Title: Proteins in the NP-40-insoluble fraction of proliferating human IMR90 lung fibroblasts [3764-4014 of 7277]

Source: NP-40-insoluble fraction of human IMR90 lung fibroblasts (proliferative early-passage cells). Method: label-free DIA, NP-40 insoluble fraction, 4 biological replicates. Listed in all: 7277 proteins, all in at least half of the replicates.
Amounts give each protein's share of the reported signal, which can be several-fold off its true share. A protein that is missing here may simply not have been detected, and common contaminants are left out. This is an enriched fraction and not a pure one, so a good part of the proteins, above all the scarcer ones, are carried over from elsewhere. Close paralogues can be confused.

3764. LYAR – Cell growth-regulating nucleolar protein [Q9NX58]: 38 ppm, known location: nucleus and nucleolus
3765. GTF3C1 – General transcription factor 3C polypeptide 1 [Q12789]: 38 ppm, known location: nucleus
3766. SPATA20 – Spermatogenesis-associated protein 20 [Q8TB22]: 38 ppm, known location: secreted
3767. CLPB – Mitochondrial disaggregase [Q9H078]: 38 ppm, known location: mitochondrion
3768. ANKLE2 – Ankyrin repeat and LEM domain-containing protein 2 [Q86XL3]: 38 ppm, known location: endoplasmic reticulum
3769. SPC25 – Kinetochore protein Spc25 [Q9HBM1]: 38 ppm, known location: nucleus and chromosome
3770. UXS1 – UDP-glucuronic acid decarboxylase 1 [Q8NBZ7]: 38 ppm, known location: Golgi
3771. CASK – Peripheral plasma membrane protein CASK [O14936]: 38 ppm, known location: nucleus and cytoplasm
3772. GFAP – Glial fibrillary acidic protein [K7EPT8]: 38 ppm
3773. NHLRC2 – NHL repeat-containing protein 2 [Q8NBF2]: 38 ppm, known location: cytoplasm and cytosol
3774. NECAP2 – Adaptin ear-binding coat-associated protein 2 [Q9NVZ3]: 38 ppm, known location: cytoplasmic vesicle and clathrin-coated vesicle membrane
3775. FAM168A – Protein FAM168A [Q92567]: 38 ppm
3776. VAV2 – Guanine nucleotide exchange factor VAV2 [P52735]: 38 ppm
3777. TRAF6 – TNF receptor-associated factor 6 [Q9Y4K3]: 38 ppm, known location: cytoplasm and cell cortex
3778. IPO13 – Importin-13 [O94829]: 38 ppm, known location: cytoplasm and nucleus
3779. ZBTB9 – Zinc finger and BTB domain-containing protein 9 [Q96C00]: 38 ppm, known location: nucleus
3780. PPHLN1 – Periphilin 1 [F8W0Q9]: 38 ppm
3781. RAD23B – UV excision repair protein RAD23 homolog B [P54727]: 38 ppm, known location: nucleus and cytoplasm
3782. STRN3 – Striatin-3 [Q13033]: 38 ppm, known location: cytoplasm and membrane
3783. USP4 – Ubiquitin carboxyl-terminal hydrolase 4 [Q13107]: 38 ppm, known location: cytoplasm and nucleus
3784. VPS36 – Vacuolar protein-sorting-associated protein 36 [Q86VN1]: 38 ppm, known location: cytoplasm and endosome
3785. RPTOR – Regulatory-associated protein of mTOR [Q8N122]: 38 ppm, known location: lysosome and cytoplasm
3786. FAM120C – Constitutive coactivator of PPAR-gamma-like protein 2 [Q9NX05]: 38 ppm
3787. MAD2L1BP – MAD2L1-binding protein [Q15013]: 38 ppm, known location: nucleus and cytoplasm
3788. OARD1 – ADP-ribose glycohydrolase OARD1 [Q9Y530]: 38 ppm, known location: nucleus and nucleoplasm
3789. ATG101 – Autophagy-related protein 101 [Q9BSB4]: 38 ppm, known location: cytoplasm and preautophagosomal structure
3790. SNRNP27 – U4/U6.U5 small nuclear ribonucleoprotein 27 kDa protein [Q8WVK2]: 38 ppm, known location: nucleus
3791. FBXO7 – F-box only protein 7 [Q9Y3I1]: 38 ppm, known location: cytoplasm and nucleus
3792. TRMT2B – tRNA (uracil-5-)-methyltransferase homolog B [Q96GJ1]: 38 ppm, detected in 2 of 4, known location: mitochondrion
3793. APOD – Apolipoprotein D [P05090]: 38 ppm, detected in 2 of 4, known location: secreted
3794. PPIL2 – RING-type E3 ubiquitin-protein ligase PPIL2 [Q13356]: 38 ppm, known location: nucleus
3795. TENM3 – Teneurin-3 [Q9P273]: 38 ppm, known location: cell membrane and cell projection
3796. CYP2U1 – Cytochrome P450 2U1 [Q7Z449]: 38 ppm, known location: endoplasmic reticulum and microsome membrane
3797. MAPRE2 – Microtubule-associated protein RP/EB family member 2 [Q15555]: 38 ppm, known location: cytoplasm and cytoskeleton
3798. MRPS11 – Small ribosomal subunit protein uS11m [P82912]: 38 ppm, known location: mitochondrion
3799. RNPC3 – RNA-binding region-containing protein 3 [Q96LT9]: 38 ppm, known location: nucleus
3800. AAMP – Angio-associated migratory cell protein [Q13685]: 38 ppm, known location: cell membrane and cytoplasm
3801. CDC40 – Pre-mRNA-processing factor 17 [O60508]: 38 ppm, known location: nucleus
3802. UTP25 – U3 small nucleolar RNA-associated protein 25 homolog [Q68CQ4]: 38 ppm, known location: nucleus and nucleolus
3803. ZNF638 – Zinc finger protein 638 [Q14966]: 38 ppm, known location: nucleus
3804. TMEM209 – Transmembrane protein 209 [Q96SK2]: 38 ppm, known location: membrane and nucleus
3805. CASP8 – Caspase-8 [Q14790]: 38 ppm, known location: cytoplasm and nucleus
3806. SAMTOR – S-adenosylmethionine sensor upstream of mTORC1 [Q1RMZ1]: 38 ppm
3807. GTF2H3 – General transcription factor IIH subunit 3 [Q13889]: 38 ppm, known location: nucleus
3808. SPRYD4 – SPRY domain-containing protein 4 [Q8WW59]: 38 ppm
3809. DLG5 – Disks large homolog 5 [Q8TDM6]: 38 ppm, known location: cell junction and cell membrane
3810. SLC12A9 – Solute carrier family 12 member 9 [Q9BXP2]: 37 ppm, known location: cell membrane and lysosome
3811. PTK2 – Focal adhesion kinase 1 [A0A8Q3WLM4]: 37 ppm
3812. USP13 – Ubiquitin carboxyl-terminal hydrolase 13 [Q92995]: 37 ppm, known location: cytoplasm
3813. WDR5 – WD repeat-containing protein 5 [P61964]: 37 ppm, known location: nucleus
3814. RAB28 – Ras-related protein Rab-28 [P51157]: 37 ppm, known location: cell membrane and cytoplasm
3815. PAFAH1B3 – Platelet-activating factor acetylhydrolase IB subunit alpha1 [Q15102]: 37 ppm, known location: cytoplasm
3816. ATP13A3 – Polyamine-transporting ATPase 13A3 [A0A2R8Y635]: 37 ppm
3817. R3HDM4 – R3H domain-containing protein 4 [Q96D70]: 37 ppm, detected in 2 of 4, known location: nucleus
3818. EFR3A – Protein EFR3 homolog A [Q14156]: 37 ppm, known location: cell membrane and cytoplasm
3819. EXOSC6 – Exosome complex component MTR3 [Q5RKV6]: 37 ppm, known location: cytoplasm and nucleus
3820. CTIF – CBP80/20-dependent translation initiation factor [O43310]: 37 ppm, known location: cytoplasm and perinuclear region
3821. ARRDC1 – Arrestin domain-containing protein 1 [Q8N5I2]: 37 ppm, known location: cell membrane
3822. DAG1 – Dystroglycan 1 [Q14118]: 37 ppm, known location: secreted and extracellular space
3823. IREB2 – Iron-responsive element-binding protein 2 [P48200]: 37 ppm, known location: cytoplasm
3824. DPP4 – Dipeptidyl peptidase 4 [P27487]: 37 ppm, known location: secreted and cell membrane
3825. ACOT13 – Acyl-coenzyme A thioesterase 13 [Q9NPJ3]: 37 ppm, known location: cytoplasm and cytosol
3826. USP8 – Ubiquitin carboxyl-terminal hydrolase 8 [P40818]: 37 ppm, known location: cytoplasm and nucleus
3827. MDN1 – Midasin [Q9NU22]: 37 ppm, known location: nucleus and nucleolus
3828. BAZ1A – Bromodomain adjacent to zinc finger domain protein 1A [Q9NRL2]: 37 ppm, known location: nucleus
3829. DPP9 – Dipeptidyl peptidase 9 [Q86TI2]: 37 ppm, known location: cytoplasm and cytosol
3830. ABCD1 – ATP-binding cassette sub-family D member 1 [P33897]: 37 ppm, known location: peroxisome and mitochondrion
3831. ARHGAP22 – Rho GTPase-activating protein 22 [Q7Z5H3]: 37 ppm, known location: cytoplasm and nucleus
3832. TP53BP1 – TP53-binding protein 1 [Q12888]: 37 ppm, known location: nucleus and chromosome
3833. EXOSC3 – Exosome complex component RRP40 [Q9NQT5]: 37 ppm, known location: cytoplasm and nucleus
3834. MTERF4 – Transcription termination factor 4, mitochondrial [Q7Z6M4]: 37 ppm, known location: mitochondrion
3835. PPP2R5B – Serine/threonine-protein phosphatase 2A 56 kDa regulatory subunit beta isoform [Q15173]: 37 ppm, known location: cytoplasm
3836. KIFAP3 – Kinesin-associated protein 3 [Q92845]: 37 ppm
3837. PPA1 – Inorganic pyrophosphatase [Q15181]: 37 ppm, known location: cytoplasm
3838. CCM2 – Cerebral cavernous malformations 2 protein [Q9BSQ5]: 37 ppm, known location: cytoplasm
3839. SDC1 – Syndecan-1 [P18827]: 37 ppm, known location: membrane and secreted
3840. ALG5 – Dolichyl-phosphate beta-glucosyltransferase [Q9Y673]: 37 ppm, known location: endoplasmic reticulum
3841. REEP3 – Receptor expression-enhancing protein 3 [Q6NUK4]: 37 ppm, known location: endoplasmic reticulum
3842. SGMS2 – Phosphatidylcholine:ceramide cholinephosphotransferase 2 [Q8NHU3]: 37 ppm, known location: cell membrane and Golgi
3843. SET – Protein SET [Q01105]: 37 ppm, known location: cytoplasm and cytosol
3844. DNAJB12 – DnaJ homolog subfamily B member 12 [Q9NXW2]: 37 ppm, known location: endoplasmic reticulum and nucleus
3845. SARAF – Store-operated calcium entry-associated regulatory factor [Q96BY9]: 37 ppm, known location: endoplasmic reticulum
3846. DRAP1 – Dr1-associated corepressor [Q14919]: 37 ppm, known location: nucleus
3847. DSTYK – Dual serine/threonine and tyrosine protein kinase [Q6XUX3]: 37 ppm, known location: cytoplasm and cell membrane
3848. MKKS – Alternative protein MKKS [Q9HB66]: 37 ppm
3849. TUBGCP4 – Gamma-tubulin complex component 4 [Q9UGJ1]: 37 ppm, known location: cytoplasm and cytoskeleton
3850. ANTKMT – Adenine nucleotide translocase lysine N-methyltransferase [Q9BQD7]: 37 ppm, known location: mitochondrion
3851. PCDHGA7 – Protocadherin gamma-A7 [Q9Y5G6]: 37 ppm, detected in 3 of 4, known location: cell membrane
3852. ZNF185 – Zinc finger protein 185 [O15231]: 37 ppm, known location: cytoplasm and cytoskeleton
3853. TMTC3 – Protein O-mannosyl-transferase TMTC3 [Q6ZXV5]: 37 ppm, known location: membrane and endoplasmic reticulum
3854. HAUS6 – HAUS augmin-like complex subunit 6 [Q7Z4H7]: 37 ppm, known location: cytoplasm and cytoskeleton
3855. DHX34 – Probable ATP-dependent RNA helicase DHX34 [Q14147]: 37 ppm
3856. UXT – Protein UXT [Q9UBK9]: 37 ppm, known location: cytoplasm and nucleus
3857. GEMIN8 – Gem-associated protein 8 [Q9NWZ8]: 37 ppm, known location: nucleus and gem
3858. CCNB2 – G2/mitotic-specific cyclin-B2 [O95067]: 37 ppm
3859. MELK – Maternal embryonic leucine zipper kinase [Q14680]: 37 ppm, known location: cell membrane
3860. ERC1 – ELKS/Rab6-interacting/CAST family member 1 [Q8IUD2]: 36 ppm, known location: cytoplasm and cytoskeleton
3861. PPP4R3B – Serine/threonine-protein phosphatase 4 regulatory subunit 3B [Q5MIZ7]: 36 ppm, known location: cytoplasm and cytoskeleton
3862. MET – Hepatocyte growth factor receptor [P08581]: 36 ppm, known location: membrane and secreted
3863. SERINC3 – Serine incorporator 3 [Q13530]: 36 ppm, known location: cell membrane and Golgi
3864. PTRH1 – Peptidyl-tRNA hydrolase [Q86Y79]: 36 ppm
3865. FANCI – Fanconi anemia group I protein [Q9NVI1]: 36 ppm, known location: nucleus and cytoplasm
3866. THOC5 – THO complex subunit 5 [Q13769]: 36 ppm, known location: nucleus and cytoplasm
3867. BCR – Breakpoint cluster region protein [P11274]: 36 ppm, known location: postsynaptic density and cell projection
3868. SART1 – U4/U6.U5 tri-snRNP-associated protein 1 [O43290]: 36 ppm, known location: nucleus
3869. MEAF6 – Chromatin modification-related protein MEAF6 [Q9HAF1]: 36 ppm, known location: nucleus and nucleolus
3870. LRWD1 – Leucine-rich repeat and WD repeat-containing protein 1 [Q9UFC0]: 36 ppm, known location: nucleus and chromosome
3871. ARID1A – AT-rich interactive domain-containing protein 1A [O14497]: 36 ppm, known location: nucleus
3872. PLXND1 – Plexin-D1 [Q9Y4D7]: 36 ppm, known location: cell membrane and cell projection
3873. ZDHHC14 – Palmitoyltransferase ZDHHC14 [Q8IZN3]: 36 ppm, detected in 2 of 4, known location: endoplasmic reticulum and Golgi
3874. APBB1 – Amyloid beta precursor protein binding family B member 1 [O00213]: 36 ppm, known location: cell membrane and cytoplasm
3875. PTGS1 – Prostaglandin G/H synthase 1 [P23219]: 36 ppm, known location: microsome membrane and endoplasmic reticulum
3876. DHX8 – ATP-dependent RNA helicase DHX8 [Q14562]: 36 ppm, known location: nucleus
3877. FAM89B – Leucine repeat adapter protein 25 [Q8N5H3]: 36 ppm, known location: cytoplasm and cell projection
3878. SCPEP1 – Retinoid-inducible serine carboxypeptidase [Q9HB40]: 36 ppm, known location: secreted
3879. SLC15A4 – Solute carrier family 15 member 4 [Q8N697]: 36 ppm, known location: lysosome and endosome membrane
3880. D2HGDH – D-2-hydroxyglutarate dehydrogenase, mitochondrial [Q8N465]: 36 ppm, known location: mitochondrion
3881. TMEM106B – Transmembrane protein 106B [Q9NUM4]: 36 ppm, known location: late endosome membrane and lysosome
3882. FBLN5 – Fibulin-5 [Q9UBX5]: 36 ppm, known location: secreted and extracellular space
3883. DENND3 – DENN domain-containing protein 3 [E9PF32]: 36 ppm
3884. APP – Amyloid-beta precursor protein [P05067]: 36 ppm, known location: cell membrane and membrane
3885. SAP30 – Histone deacetylase complex subunit SAP30 [O75446]: 36 ppm, detected in 3 of 4, known location: nucleus
3886. RNF24 – RING finger protein 24 [Q9Y225]: 36 ppm, known location: Golgi
3887. SLC30A9 – Proton-coupled zinc antiporter SLC30A9, mitochondrial [Q6PML9]: 36 ppm, known location: mitochondrion and nucleus
3888. PAK2 – Serine/threonine-protein kinase PAK 2 [Q13177]: 36 ppm, known location: cytoplasm and nucleus
3889. RBM15B – Putative RNA-binding protein 15B [Q8NDT2]: 36 ppm, known location: nucleus and nucleoplasm
3890. PPP4C – Serine/threonine-protein phosphatase 4 catalytic subunit [P60510]: 36 ppm, known location: cytoplasm and nucleus
3891. NSD2 – Histone-lysine N-methyltransferase NSD2 [O96028]: 36 ppm, known location: nucleus and chromosome
3892. CLPTM1L – Lipid scramblase CLPTM1L [Q96KA5]: 36 ppm, known location: endoplasmic reticulum
3893. CAB39 – Calcium-binding protein 39 [Q9Y376]: 36 ppm, known location: cytoplasm
3894. RPP25L – Ribonuclease P protein subunit p25-like protein [Q8N5L8]: 35 ppm, known location: nucleus
3895. NUP58 – Nucleoporin p58/p45 [Q9BVL2]: 35 ppm, known location: nucleus and nuclear pore complex
3896. OTUD4 – OTU domain-containing protein 4 [Q01804]: 35 ppm, known location: cytoplasm and nucleus
3897. ERGIC2 – Endoplasmic reticulum-Golgi intermediate compartment protein 2 [Q96RQ1]: 35 ppm, known location: endoplasmic reticulum and Golgi
3898. TMEM200B – Transmembrane protein 200B [Q69YZ2]: 35 ppm, known location: membrane
3899. STX3 – Syntaxin-3 [Q13277]: 35 ppm, known location: apical cell membrane and nucleus
3900. UBE2J2 – Ubiquitin-conjugating enzyme E2 J2 [Q8N2K1]: 35 ppm, known location: endoplasmic reticulum
3901. MRPL51 – Large ribosomal subunit protein mL51 [Q4U2R6]: 35 ppm, known location: mitochondrion
3902. DMAP1 – DNA methyltransferase 1-associated protein 1 [Q9NPF5]: 35 ppm, known location: nucleus and cytoplasm
3903. DHDDS – Dehydrodolichyl diphosphate synthase complex subunit DHDDS [Q86SQ9]: 35 ppm, known location: endoplasmic reticulum
3904. VIPAS39 – Spermatogenesis-defective protein 39 homolog [Q9H9C1]: 35 ppm, known location: cytoplasm and cytoplasmic vesicle
3905. RHBDD2 – Rhomboid domain-containing protein 2 [Q6NTF9]: 35 ppm, known location: Golgi
3906. GFPT2 – Glutamine--fructose-6-phosphate aminotransferase [isomerizing] 2 [O94808]: 35 ppm
3907. BIRC6 – Dual E2 ubiquitin-conjugating enzyme/E3 ubiquitin-protein ligase BIRC6 [Q9NR09]: 35 ppm, known location: Golgi and endosome
3908. ST3GAL1 – CMP-N-acetylneuraminate-beta-galactosamide-alpha-2,3-sialyltransferase 1 [Q11201]: 35 ppm, known location: Golgi and secreted
3909. KYAT1 – Kynurenine--oxoglutarate transaminase 1 [A0A494C066]: 35 ppm, detected in 3 of 4
3910. FADS3 – Fatty acid desaturase 3 [Q9Y5Q0]: 35 ppm, known location: endoplasmic reticulum
3911. SEMA5A – Semaphorin-5A [Q13591]: 35 ppm, known location: membrane
3912. TRIM37 – E3 ubiquitin-protein ligase TRIM37 [O94972]: 35 ppm, known location: chromosome and cytoplasm
3913. CYTH2 – Cytohesin-2 [Q99418]: 35 ppm, known location: cell membrane and cytoplasm
3914. HPCAL1 – Hippocalcin-like protein 1 [P37235]: 35 ppm, known location: membrane
3915. EHMT1 – Histone-lysine N-methyltransferase EHMT1 [Q9H9B1]: 35 ppm, known location: nucleus and chromosome
3916. MIB2 – E3 ubiquitin-protein ligase MIB2 [Q96AX9]: 35 ppm, known location: cytoplasm and endosome
3917. TMEM63B – Mechanosensitive cation channel TMEM63B [Q5T3F8]: 35 ppm, known location: cell membrane and endoplasmic reticulum
3918. THOC1 – THO complex subunit 1 [Q96FV9]: 35 ppm, known location: nucleus and nucleoplasm
3919. HIRA – Protein HIRA [P54198]: 35 ppm, known location: nucleus and pml body
3920. WBP2 – WW domain-binding protein 2 [Q969T9]: 35 ppm, known location: cytoplasm and nucleus
3921. DOCK5 – Dedicator of cytokinesis protein 5 [Q9H7D0]: 35 ppm, known location: cytoplasm and cell membrane
3922. UBE2Z – Ubiquitin-conjugating enzyme E2 Z [Q9H832]: 35 ppm, known location: cytoplasm and nucleus
3923. TAX1BP3 – Tax1-binding protein 3 [O14907]: 35 ppm, known location: cytoplasm and nucleus
3924. NOA1 – Nitric oxide-associated protein 1 [Q8NC60]: 35 ppm, known location: mitochondrion
3925. VCPIP1 – Deubiquitinating protein VCPIP1 [Q96JH7]: 35 ppm, known location: nucleus and cytoplasm
3926. LYN – Tyrosine-protein kinase Lyn [P07948]: 35 ppm, known location: cell membrane and nucleus
3927. SLC27A3 – long-chain-fatty-acid--CoA ligase [X6R3N0]: 35 ppm
3928. GGH – Gamma-glutamyl hydrolase [Q92820]: 35 ppm, known location: secreted and extracellular space
3929. BRCC3 – Lys-63-specific deubiquitinase BRCC36 [P46736]: 35 ppm, known location: nucleus and cytoplasm
3930. IMPDH1 – Inosine-5'-monophosphate dehydrogenase 1 [P20839]: 35 ppm, known location: cytoplasm and nucleus
3931. CTDSP2 – Carboxy-terminal domain RNA polymerase II polypeptide A small phosphatase 2 [O14595]: 35 ppm, known location: nucleus
3932. WBP11 – WW domain-binding protein 11 [Q9Y2W2]: 35 ppm, known location: nucleus and cytoplasm
3933. MVD – Diphosphomevalonate decarboxylase [P53602]: 34 ppm, known location: cytoplasm
3934. WDHD1 – WD repeat and HMG-box DNA-binding protein 1 [O75717]: 34 ppm, known location: nucleus and nucleoplasm
3935. PSME1 – Proteasome activator complex subunit 1 [Q06323]: 34 ppm
3936. HDHD5 – Haloacid dehalogenase-like hydrolase domain-containing 5 [Q9BXW7]: 34 ppm
3937. TRAF1 – TNF receptor-associated factor 1 [Q13077]: 34 ppm
3938. ITGB5 – Integrin beta-5 [P18084]: 34 ppm, known location: cell membrane
3939. KCMF1 – E3 ubiquitin-protein ligase KCMF1 [Q9P0J7]: 34 ppm, known location: cytoplasm and late endosome
3940. GLT8D2 – Glycosyltransferase 8 domain-containing protein 2 [Q9H1C3]: 34 ppm, known location: membrane
3941. CD46 – Membrane cofactor protein [P15529]: 34 ppm, known location: cytoplasmic vesicle and secretory vesicle
3942. PIH1D1 – PIH1 domain-containing protein 1 [Q9NWS0]: 34 ppm, known location: nucleus
3943. SMARCD3 – SWI/SNF-related matrix-associated actin-dependent regulator of chromatin subfamily D member 3 [Q6STE5]: 34 ppm, known location: nucleus
3944. WWP1 – NEDD4-like E3 ubiquitin-protein ligase WWP1 [Q9H0M0]: 34 ppm, known location: cytoplasm and cell membrane
3945. DAB2 – Disabled homolog 2 [P98082]: 34 ppm, known location: cytoplasm and cytoplasmic vesicle
3946. ZC3H18 – Zinc finger CCCH domain-containing protein 18 [Q86VM9]: 34 ppm, known location: nucleus
3947. STAG1 – Cohesin subunit SA-1 [Q8WVM7]: 34 ppm, known location: nucleus and chromosome
3948. NFIX – Nuclear factor 1 X-type [Q14938]: 34 ppm, known location: nucleus
3949. DIP2C – Disco interacting protein 2 homolog C [A0A0U1RQW6]: 34 ppm
3950. ME1 – NADP-dependent malic enzyme [P48163]: 34 ppm, known location: cytoplasm
3951. GXYLT1 – Glucoside xylosyltransferase 1 [Q4G148]: 34 ppm, known location: membrane
3952. DLC1 – Rho GTPase-activating protein 7 [Q96QB1]: 34 ppm, known location: cytoplasm and cell junction
3953. RXRA – Retinoic acid receptor RXR-alpha [P19793]: 34 ppm, known location: nucleus and cytoplasm
3954. NCS1 – Neuronal calcium sensor 1 [P62166]: 34 ppm, known location: Golgi and postsynaptic density
3955. ARHGEF17 – Rho guanine nucleotide exchange factor 17 [Q96PE2]: 34 ppm
3956. TRAPPC11 – Trafficking protein particle complex subunit 11 [Q7Z392]: 34 ppm, known location: Golgi
3957. ARL3 – ADP-ribosylation factor-like protein 3 [P36405]: 34 ppm, known location: Golgi and cytoplasm
3958. TRAPPC12 – Trafficking protein particle complex subunit 12 [Q8WVT3]: 34 ppm, known location: endoplasmic reticulum and nucleus
3959. PI4KB – Phosphatidylinositol 4-kinase beta [Q9UBF8]: 34 ppm, known location: endomembrane system and mitochondrion
3960. DIPK2A – Divergent protein kinase domain 2A [Q8NDZ4]: 34 ppm, known location: cytoplasmic vesicle and copi-coated vesicle
3961. GFUS – GDP-L-fucose synthase [Q13630]: 34 ppm
3962. SFSWAP – Splicing factor, suppressor of white-apricot homolog [Q12872]: 34 ppm, known location: nucleus
3963. ASCC1 – Activating signal cointegrator 1 complex subunit 1 [Q8N9N2]: 34 ppm, known location: nucleus
3964. TSEN34 – tRNA-splicing endonuclease subunit Sen34 [Q9BSV6]: 34 ppm, known location: nucleus and nucleolus
3965. ACBD5 – Acyl-CoA-binding domain-containing protein 5 [Q5T8D3]: 34 ppm, known location: peroxisome
3966. ZC3HAV1L – Zinc finger CCCH-type antiviral protein 1-like [Q96H79]: 34 ppm
3967. SLC33A1 – Acetyl-coenzyme A transporter 1 [O00400]: 34 ppm, known location: endoplasmic reticulum
3968. TTC17 – Tetratricopeptide repeat protein 17 [Q96AE7]: 34 ppm, known location: cytoplasm and cell membrane
3969. DPY19L1 – Dpy-19 like C-mannosyltransferase 1 [A0A1B0GW05]: 34 ppm
3970. KCNMA1 – Calcium-activated potassium channel subunit alpha-1 [Q12791]: 34 ppm, known location: cell membrane
3971. VPS8 – Vacuolar protein sorting-associated protein 8 homolog [Q8N3P4]: 34 ppm, known location: early endosome
3972. HTRA2 – Serine protease HTRA2, mitochondrial [O43464]: 34 ppm, known location: mitochondrion and endoplasmic reticulum
3973. POMGNT2 – Protein O-linked-mannose beta-1,4-N-acetylglucosaminyltransferase 2 [Q8NAT1]: 34 ppm, known location: endoplasmic reticulum
3974. TXN2 – Thioredoxin, mitochondrial [Q99757]: 34 ppm, detected in 3 of 4, known location: mitochondrion
3975. NEK1 – Serine/threonine-protein kinase Nek1 [Q96PY6]: 33 ppm, known location: nucleus and cytoplasm
3976. EEFSEC – Selenocysteine-specific elongation factor [P57772]: 33 ppm, known location: cytoplasm and nucleus
3977. MMS22L – Protein MMS22-like [Q6ZRQ5]: 33 ppm, known location: nucleus and chromosome
3978. ACOX3 – Peroxisomal acyl-coenzyme A oxidase 3 [O15254]: 33 ppm, known location: peroxisome
3979. CEP170 – Centrosomal protein of 170 kDa [Q5SW79]: 33 ppm, known location: cytoplasm and cytoskeleton
3980. USP6NL – USP6 N-terminal-like protein [Q92738]: 33 ppm, detected in 3 of 4, known location: Golgi and cytoplasmic vesicle
3981. ANKMY2 – Ankyrin repeat and MYND domain-containing protein 2 [Q8IV38]: 33 ppm, known location: cell projection and cilium
3982. TRAPPC14 – Trafficking protein particle complex subunit 14 [Q8WVR3]: 33 ppm, known location: cytoplasm and cytoskeleton
3983. KDELR2 – ER lumen protein-retaining receptor 2 [P33947]: 33 ppm, known location: endoplasmic reticulum and Golgi
3984. TRNAU1AP – tRNA selenocysteine 1-associated protein 1 [Q9NX07]: 33 ppm, known location: nucleus and cytoplasm
3985. ARRDC3 – Arrestin domain-containing protein 3 [Q96B67]: 33 ppm, known location: cytoplasm and cell membrane
3986. TOP3B – DNA topoisomerase 3-beta-1 [O95985]: 33 ppm
3987. PRMT3 – Protein arginine N-methyltransferase 3 [O60678]: 33 ppm, known location: cytoplasm and cytosol
3988. UBL4A – Ubiquitin-like protein 4A [P11441]: 33 ppm, known location: cytoplasm and cytosol
3989. LTBP1 – Latent-transforming growth factor beta-binding protein 1 [Q14766]: 33 ppm, known location: secreted and extracellular space
3990. SENP1 – Sentrin-specific protease 1 [Q9P0U3]: 33 ppm, known location: nucleus and cytoplasm
3991. SLIT2 – Slit homolog 2 protein [O94813]: 33 ppm, known location: secreted
3992. MAN1A1 – Mannosyl-oligosaccharide 1,2-alpha-mannosidase IA [P33908]: 33 ppm, known location: Golgi
3993. MAP3K4 – Mitogen-activated protein kinase kinase kinase 4 [Q9Y6R4]: 33 ppm, known location: cytoplasm and perinuclear region
3994. MTCL2 – Microtubule cross-linking factor 2 [O94964]: 33 ppm, known location: cytoplasm and cytoskeleton
3995. NECTIN3 – Nectin-3 [Q9NQS3]: 33 ppm, known location: cell membrane and postsynaptic cell membrane
3996. SPR – Sepiapterin reductase [P35270]: 33 ppm, known location: cytoplasm
3997. CTU1 – Cytoplasmic tRNA 2-thiolation protein 1 [Q7Z7A3]: 33 ppm, known location: cytoplasm
3998. ROCK2 – Rho-associated protein kinase 2 [O75116]: 33 ppm, known location: cytoplasm and cell membrane
3999. SMARCAD1 – SWI/SNF-related matrix-associated actin-dependent regulator of chromatin subfamily A containing DEAD/H box 1 [Q9H4L7]: 33 ppm, known location: nucleus and chromosome
4000. SPPL2B – Signal peptide peptidase-like 2B [Q8TCT7]: 33 ppm, known location: cell membrane and Golgi
4001. NAE1 – NEDD8-activating enzyme E1 regulatory subunit [Q13564]: 33 ppm, known location: cell membrane
4002. NOCT – Nocturnin [Q9UK39]: 33 ppm, known location: cytoplasm and nucleus
4003. MINDY2 – Ubiquitin carboxyl-terminal hydrolase MINDY-2 [Q8NBR6]: 33 ppm, detected in 3 of 4
4004. INTS9 – Integrator complex subunit 9 [Q9NV88]: 33 ppm, known location: nucleus and cytoplasm
4005. RAD1 – Cell cycle checkpoint protein RAD1 [O60671]: 33 ppm, known location: nucleus
4006. ABI2 – Abl interactor 2 [Q9NYB9]: 33 ppm, known location: cytoplasm and nucleus
4007. SNRPA – U1 small nuclear ribonucleoprotein A [P09012]: 33 ppm, known location: nucleus
4008. RHOJ – Rho-related GTP-binding protein RhoJ [Q9H4E5]: 33 ppm, known location: cell membrane
4009. ANO1 – Anoctamin-1 [Q5XXA6]: 33 ppm, known location: apical cell membrane and presynapse
4010. SMG8 – Nonsense-mediated mRNA decay factor SMG8 [Q8ND04]: 33 ppm
4011. EVI5 – Ecotropic viral integration site 5 [A0A804HIC4]: 33 ppm
4012. RAB4A – Ras-related protein Rab-4A [P20338]: 33 ppm, known location: membrane and cytoplasm
4013. SELENOO – Protein adenylyltransferase SelO, mitochondrial [Q9BVL4]: 33 ppm, known location: mitochondrion
4014. H0YHG0 – DnaJ homolog subfamily C member 14: 33 ppm